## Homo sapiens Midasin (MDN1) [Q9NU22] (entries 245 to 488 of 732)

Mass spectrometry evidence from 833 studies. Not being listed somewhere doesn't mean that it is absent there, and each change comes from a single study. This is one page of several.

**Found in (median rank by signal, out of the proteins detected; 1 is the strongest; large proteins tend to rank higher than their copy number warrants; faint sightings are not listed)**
* SW1990 cells | no. 2000 of 7000 (1 study)
* skeletal muscle fibers | no. 1300 of 2800 (2 studies, 910 to 1600)
* neural stem cells | no. 2200 of 8400 (2 studies, 1400 to 3000)
* RPMI-8226 cells | no. 1900 of 6200 (2 studies, 1200 to 2600)
* Calu-3 cells | no. 2100 of 7400 (2 studies, 890 to 3300)
* EBC-1 cells | no. 2100 of 7100 (1 study)
* T cells | no. 1500 of 4000 (3 studies, 1400 to 2200)
* ES-2 cells | no. 1700 of 4800 (1 study)
* brainstem organoids | no. 1400 of 3000 (1 study)
* prostate tumor orthograft (Homo sapiens with Mus musculus) | no. 1300 of 3000 (1 study)
* nasal mucosa | no. 1600 of 4000 (1 study)
* MCF10A cells | no. 2100 of 7200 (5 studies, 200 to 3500)
* AML blasts | no. 1900 of 5800 (2 studies, 1800 to 2000)
* OV81.2 cells | no. 2100 of 7200 (1 study)
* OCI-AML3 cells | no. 1800 of 5100 (2 studies, 1400 to 2100)
* SW1710 cells | no. 1300 of 2500 (1 study)
* CD34+ bone marrow cells | no. 1600 of 4100 (1 study)
* SW620 cells | no. 2100 of 6500 (5 studies, 820 to 3100)
* iPSC-derived podocytes | no. 1500 of 3400 (1 study)
* A-498 cells | no. 2200 of 7400 (1 study)
* SCC13 cells | no. 1700 of 4400 (1 study)
* liver sinusoidal endothelial cells | no. 2100 of 6800 (1 study)
* retinal pigment epithelium | no. 2200 of 7100 (1 study)
* blastocyst | no. 2000 of 5800 (1 study)
* HCT-15 cells | no. 1900 of 5400 (1 study)
* MCF-7 cells | no. 2200 of 7000 (14 studies, middle half 790 to 3400)
* Huh7 cells | no. 2200 of 7400 (9 studies, middle half 550 to 2900)
* bladder cancer cell lines | no. 1800 of 4900 (1 study)
* vertebra bone marrow | no. 1900 of 5400 (1 study)
* iPSC-derived astrocytes (Homo sapiens with JC polyomavirus) | no. 2300 of 7600 (1 study)
* Ramos cells | no. 1800 of 4500 (5 studies, 720 to 2400)
* imBMEP-A cells | no. 1600 of 3500 (1 study)
* THP-1 cells (Homo sapiens with Semliki Forest virus) | no. 1900 of 4900 (1 study)
* LS1034 cells | no. 2400 of 7900 (1 study)
* NCI-H660 cells | no. 2600 of 9500 (1 study)
* H441 cells | no. 2400 of 7700 (2 studies, 2200 to 2500)
* A431 cells | no. 2400 of 7900 (3 studies, 1800 to 3500)
* KM12SM cells | no. 2300 of 6700 (1 study)
* JHOC-5 cells | no. 2300 of 6900 (2 studies, 2000 to 2600)
* AC16 cells | no. 2200 of 6500 (2 studies, 1400 to 3100)
* MD55A3 cells | no. 2500 of 7700 (1 study)
* SF188 cells | no. 1500 of 2800 (1 study)
* QBI-293 cells | no. 2400 of 7000 (1 study)
* HepAD38 cells | no. 1900 of 4400 (1 study)
* BT-474 cells | no. 2200 of 6100 (3 studies, 340 to 2700)
* PC-3 cells | no. 2400 of 6900 (7 studies, 1900 to 4700)
* VCaP cells | no. 2300 of 6300 (2 studies, 1200 to 3400)
* MDA-MB-231 cells | no. 2200 of 5600 (22 studies, middle half 1400 to 2800)
* A549 cells | no. 2500 of 6900 (21 studies, middle half 1700 to 3400)
* LM3 cells | no. 2100 of 5300 (1 study)
* C-28/I2 cells | no. 1800 of 3800 (1 study)
* HepG2 cells | no. 2300 of 6200 (19 studies, middle half 1500 to 2700)
* Hs 578T cells | no. 2200 of 5600 (2 studies, 1300 to 3200)
* MM.1S cells | no. 2400 of 6400 (6 studies, 210 to 3100)
* PANC-1 cells | no. 2500 of 7200 (4 studies, 980 to 4200)
* glioblastoma stem cells | no. 1800 of 3400 (1 study)
* trophoblast stem cells | no. 2200 of 5200 (2 studies, 1200 to 3200)
* hepatic progenitor cells | no. 1800 of 3400 (1 study)
* THP-1 macrophages | no. 2300 of 5500 (5 studies, 470 to 3500)
* U-87 MG cells | no. 2700 of 7900 (2 studies, 1700 to 3800)
* colon organoids | no. 2300 of 5400 (2 studies, 1000 to 3500)
* A375 cells | no. 2400 of 6000 (12 studies, middle half 1700 to 2900)
* pelvis bone marrow | no. 2300 of 5500 (1 study)
* BeWo b30 cells | no. 1800 of 3400 (1 study)
* SCC61 cells | no. 1800 of 3300 (1 study)
* AsPC-1 cells | no. 2300 of 5300 (2 studies, 2200 to 2400)
* DLD-1 cells | no. 2300 of 5600 (6 studies, 1000 to 2800)
* naive T cells | no. 2300 of 5400 (1 study)
* iPSC-derived neurons | no. 2600 of 6800 (6 studies, 1300 to 4200)
* Huh1 cells | no. 2400 of 5900 (2 studies, 420 to 4400)
* cholangiocytes | no. 2700 of 7500 (1 study)
* NLF cells | no. 1900 of 3600 (1 study)
* Huh7 xenograft tumor (Homo sapiens with Mus musculus) | no. 2100 of 4400 (1 study)
* HLE-B3 cells | no. 2200 of 4600 (1 study)
* medulloblastoma tumor | no. 2900 of 8300 (1 study)
* CuFi-5 cells | no. 1900 of 3700 (1 study)
* SK-MEL-2 cells | no. 2600 of 6600 (1 study)
* DAOY cells | no. 2500 of 5900 (2 studies, 2400 to 2500)
* NBL-S cells | no. 2000 of 3900 (1 study)
* MV4-11 cells | no. 2600 of 6300 (6 studies, 1100 to 4800)
* glioblastoma cells | no. 2700 of 6800 (4 studies, 970 to 5100)
* SW480 cells | no. 2700 of 6900 (7 studies, 630 to 4700)
* LPS141 cells | no. 2600 of 6600 (1 study)
* LS174T cells | no. 2200 of 4700 (2 studies, 2000 to 2500)
* ovarian tumor | no. 3000 of 8100 (2 studies, 2500 to 3400)
* PC-3 and PC-3M cells | no. 1700 of 2600 (1 study)
* iPSC-derived myoblasts | no. 2500 of 5700 (1 study)
* LNCaP cells | no. 2600 of 6300 (5 studies, 1000 to 4500)
* HMC3 cells | no. 3000 of 8100 (2 studies, 2000 to 4000)
* neural progenitor cells | no. 2900 of 7500 (2 studies, 2800 to 3000)
* AGS cells | no. 2400 of 5300 (3 studies, 2300 to 2600)
* KM12 cells | no. 2500 of 5500 (2 studies, 2300 to 2700)
* iPSC-derived microglia | no. 2800 of 6700 (2 studies, 2000 to 3500)
* CD4+CCR6+ T cells | no. 2400 of 5000 (1 study)
* 22Rv1 cells | no. 2600 of 6000 (5 studies, 470 to 3600)
* brain microvascular endothelial cells | no. 2400 of 4900 (5 studies, 340 to 3100)
* RPTEC/TERT1 cells | no. 2200 of 4000 (1 study)
* cardiac organoids | no. 2800 of 6600 (1 study)
* liver | no. 2600 of 5700 (4 studies, 1500 to 3700)
* cancer-associated fibroblasts | no. 2800 of 6700 (2 studies, 1000 to 4700)
* A375R cells | no. 2600 of 5600 (1 study)
* WPMY-1 cells | no. 2000 of 3100 (1 study)
* RT-112 cells | no. 1800 of 2600 (1 study)
* BLM cells | no. 3100 of 7700 (1 study)
* CCRF-CEM cells | no. 2100 of 3600 (1 study)
* HMy2.C1R cells | no. 3100 of 7700 (1 study)
* hepatic stellate cells | no. 2900 of 6400 (1 study)
* NIH:OVCAR-3 cells | no. 2500 of 4900 (1 study)
* peripheral blood mononuclear cells | no. 2800 of 5900 (3 studies, 1500 to 2900)
* synovial membrane | no. 3000 of 7000 (1 study)
* HBEC3-KT cells | no. 2500 of 4600 (1 study)
* pelvis | no. 2700 of 5400 (1 study)
* SK-MEL-239 cells | no. 2500 of 4700 (1 study)
* skull | no. 2600 of 5100 (1 study)
* pancreas | no. 3000 of 6300 (2 studies, 2100 to 3800)
* SK-MEL-147 cells | no. 3300 of 8000 (1 study)
* KURAMOCHI cells | no. 2700 of 5100 (1 study)
* lymphoblastoid cells | no. 2300 of 3600 (2 studies, 1900 to 2700)
* vertebra | no. 2900 of 5700 (1 study)
* dentate gyrus | no. 2700 of 4900 (1 study)
* melanoma | no. 3300 of 7300 (1 study)
* cerebral organoids | no. 3000 of 6100 (6 studies, 650 to 4800)
* NCI-H1975 cells | no. 3400 of 7900 (1 study)
* granulosa cells | no. 2600 of 4600 (1 study)
* bone marrow stromal stem cells | no. 2300 of 3700 (1 study)
* peripheral blood leukocytes | no. 2500 of 4100 (1 study)
* diffuse intrinsic pontine glioma cells | no. 2400 of 3800 (1 study)
* H4 cells | no. 2800 of 5100 (1 study)
* HUVEC | no. 3100 of 6500 (5 studies, 2800 to 4200)
* CaOV3 cells | no. 2800 of 5000 (1 study)
* iPSC-derived astrocytes | no. 3200 of 6800 (3 studies, 2000 to 4800)
* SQ20B cells | no. 2200 of 3200 (1 study)
* iPSC-derived retinal pigment epithelium | no. 3400 of 7600 (1 study)
* prefrontal cortex | no. 3700 of 8500 (1 study)
* A549 cells (Homo sapiens with Severe acute respiratory syndrome coronavirus 2) | no. 2900 of 5500 (2 studies, 1500 to 4400)
* heart left ventricle | no. 2900 of 5500 (3 studies, 320 to 5000)
* EGI-1 cells | no. 3000 of 5800 (1 study)
* PNT1A cells | no. 3000 of 5300 (1 study)
* hepatocytes | no. 2900 of 5200 (2 studies, 2500 to 3300)
* HPNE cells | no. 2900 of 4900 (1 study)
* skin tumor | no. 3300 of 6500 (1 study)
* valve interstitial cells | no. 3600 of 7600 (1 study)
* breast tumor | no. 2600 of 3800 (2 studies, 2000 to 3200)
* iPSC-derived macrophages | no. 4000 of 9100 (1 study)
* breast | no. 3200 of 5900 (1 study)
* KMS-34 cells | no. 2900 of 4700 (1 study)
* prostate cancer cells | no. 3800 of 8400 (2 studies, 3200 to 4500)
* HEK293A cells | no. 2800 of 4400 (1 study)
* OECM-1 cells | no. 3500 of 6700 (1 study)
* SK-OV-3 cells | no. 3000 of 4900 (2 studies, 2900 to 3000)
* placenta barrier model | no. 3600 of 7000 (1 study)
* organotypic epidermis | no. 3500 of 6700 (1 study)
* lung | no. 4200 of 9800 (2 studies, 3000 to 5400)
* brain | no. 3400 of 6300 (1 study)
* iPSC-derived endothelial cells | no. 3500 of 6700 (1 study)
* brain endothelial cells | no. 3900 of 8500 (1 study)
* HFFF-TERT fibroblasts (Homo sapiens with human cytomegalovirus) | no. 3200 of 5800 (1 study)
* IGROV1 cells | no. 3100 of 5200 (1 study)
* colon goblet cells | no. 3500 of 6800 (1 study)
* dermal fibroblasts | no. 3200 of 5700 (2 studies, 920 to 5600)
* KM12C cells | no. 3600 of 6800 (1 study)
* enteroids | no. 3500 of 6300 (1 study)
* A549-ACE2 cells (Homo sapiens with Severe acute respiratory syndrome-related coronavirus) | no. 3300 of 5700 (1 study)
* temporal cortex | no. 3200 of 5300 (1 study)
* ERα-CALUX cells | no. 3000 of 4700 (1 study)
* bronchial epithelial cells (Homo sapiens with Severe acute respiratory syndrome-related coronavirus) | no. 3200 of 5400 (1 study)
* colon | no. 3300 of 5600 (2 studies, 1900 to 4800)
* aortic endothelial cells | no. 4100 of 8600 (1 study)
* DKFZ-BT40 cells | no. 3300 of 5600 (1 study)
* midbrain organoids | no. 3500 of 6300 (1 study)
* VL-17A cells | no. 3500 of 6100 (1 study)
* skull bone marrow | no. 3000 of 4300 (1 study)
* bronchial epithelial cells (Homo sapiens with Severe acute respiratory syndrome coronavirus 2) | no. 3300 of 5400 (1 study)
* metastatic pancreatic ductal adenocarcinoma tumor | no. 3800 of 7000 (1 study)
* pancreatic neuroendocrine neoplasm | no. 3800 of 7000 (1 study)
* kidney endothelial cells | no. 4200 of 8500 (1 study)
* pleura | no. 3400 of 5500 (1 study)
* SK-N-BE(2)-C cells | no. 3200 of 4700 (1 study)
* tumor | no. 3700 of 6200 (1 study)
* bronchial epithelial cells | no. 3400 of 5500 (1 study)
* CD4+ CAR-T cells | no. 3300 of 5100 (1 study)
* MFM223 and MDA-MB-231 cells | no. 3900 of 6900 (1 study)
* colon cancer cells | no. 3700 of 6100 (1 study)
* pancreatic tumor | no. 4300 of 8200 (2 studies, 3900 to 4600)
* exocrine pancreas | no. 3900 of 6700 (1 study)
* NCI-H2030 cells | no. 3800 of 6200 (1 study)
* pancreatic islets | no. 3600 of 5800 (2 studies, 3200 to 4100)
* HFF-1 cells (Homo sapiens with Human betaherpesvirus 5) | no. 3400 of 5100 (1 study)
* memory T cells | no. 3600 of 5500 (1 study)
* OVSAHO cells | no. 3500 of 5000 (1 study)
* liver spheroids | no. 3800 of 5900 (1 study)
* lung endothelial cells | no. 4500 of 8500 (1 study)
* DU145 cells | no. 3900 of 6000 (1 study)
* leukemic stem/progenitor cells | no. 4500 of 7800 (1 study)
* cardiac endothelial cells | no. 4700 of 8400 (1 study)
* DKFZ-BT66 cells | no. 3900 of 5700 (1 study)
* 2-cell embryo | no. 4000 of 6100 (1 study)
* BJ-5ta cells | no. 4200 of 6400 (1 study)
* mobilized peripheral blood CD34+ cells | no. 4700 of 8300 (1 study)
* endothelial colony forming cells | no. 4800 of 8300 (1 study)
* blood outgrowth endothelial cells | no. 4800 of 8300 (1 study)
* myocardium | no. 4100 of 6000 (1 study)
* lung tumor | no. 4400 of 6800 (2 studies, 4000 to 4900)
* kidney tubulointerstitium | no. 4500 of 6800 (1 study)
* patient-derived tumoroids | no. 4400 of 6600 (1 study)
* liver endothelial cells | no. 5000 of 8400 (1 study)
* colorectal tumor | no. 5000 of 8000 (2 studies, 3500 to 6400)
* LX-2 cells | no. 4800 of 7300 (2 studies, 4700 to 4900)
* white matter | no. 4700 of 6900 (1 study)
* articular chondrocytes | no. 4900 of 7200 (1 study)
* head and neck squamous cell carcinoma tumor | no. 6000 of 9200 (1 study)
* iPSC-derived dopaminergic neurons | no. 6000 of 8800 (1 study)

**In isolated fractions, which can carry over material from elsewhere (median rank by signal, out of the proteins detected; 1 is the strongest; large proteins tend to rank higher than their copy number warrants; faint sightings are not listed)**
* Huh7 cells, nucleus | no. 27 of 4200 (1 study)
* RPE1 cells, chromatin | no. 34 of 4600 (1 study)
* HEK293 cells, chromatin | no. 95 of 4500 (1 study)
* HEK293T cells, FUS droplets | no. 110 of 2400 (1 study)
* foreskin fibroblasts, nucleus | no. 160 of 4500 (1 study)
* HEK293 cells, polysome fractions 9-10 | no. 150 of 2900 (1 study)
* HEK293 cells, exported nanoparticle-condensate complexes | no. 160 of 2500 (1 study)
* PNT2 cells, membranes | no. 180 of 3000 (1 study)
* KBM-7 cells, chromatin | no. 190 of 3200 (1 study)
* HEK293T cells, SEC61b-positive ER membrane vesicles | no. 140 of 1700 (1 study)
* HEK293 cells, Sarkosyl-soluble fraction | no. 200 of 3300 (1 study)
* ARH-77 cells, cell surface | no. 180 of 2500 (1 study)
* HEK293 cells, polysome fractions 11-20 | no. 220 of 2300 (1 study)
* fibroblasts, nucleus (Homo sapiens with Murine respirovirus) | no. 370 of 6600 (1 study)
* K562 cells, NP-40-soluble fraction | no. 350 of 5400 (1 study)
* fibroblasts, nucleus | no. 390 of 6600 (1 study)
* Huh7 cells, cytoplasm | no. 370 of 5700 (1 study)
* PC-3 cells, membranes | no. 350 of 4600 (1 study)
* HAP1 cells, nucleus | no. 260 of 2400 (1 study)
* HL-60 cells, nucleus | no. 190 of 1300 (1 study)
* naive pluripotent stem cells, chromatin | no. 480 of 5600 (1 study)
* U2OS cells, microtubule-enriched residue | no. 350 of 2800 (1 study)
* HCT116 cells, nucleus | no. 350 of 2700 (3 studies, 130 to 580)
* SHEP21N cells, membranes | no. 440 of 3200 (1 study)
* HEK293F cells, nucleus | no. 620 of 5100 (1 study)
* Jurkat cells, nucleus | no. 390 of 1900 (1 study)
* HCT116 cells, nucleoli | no. 280 of 970 (1 study)
* HEK293T cells, microsomes | no. 750 of 6400 (1 study)
* RPMI 8226 cells, cell surface | no. 620 of 3400 (1 study)
* HEK293 cells, nucleoplasm | no. 700 of 4000 (1 study)
* kidney organoids, extracellular matrix | no. 670 of 3500 (1 study)
* plasma cells, cell surface | no. 690 of 3500 (1 study)